== 5564065 (DJ-1/PfpI domain-containing protein) in Aedes aegypti ==

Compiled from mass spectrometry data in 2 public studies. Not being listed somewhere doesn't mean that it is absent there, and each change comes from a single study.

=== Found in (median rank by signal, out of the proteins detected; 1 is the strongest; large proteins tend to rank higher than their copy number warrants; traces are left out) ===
  embryo (Aedes aegypti with Wolbachia pipientis) — no. 390 of 1000 (1 study)
  larva — no. 390 of 860 (1 study)
  adult female — no. 290 of 450 (1 study)
  testis (Aedes aegypti with Wolbachia pipientis) — no. 1100 of 2400 (1 study)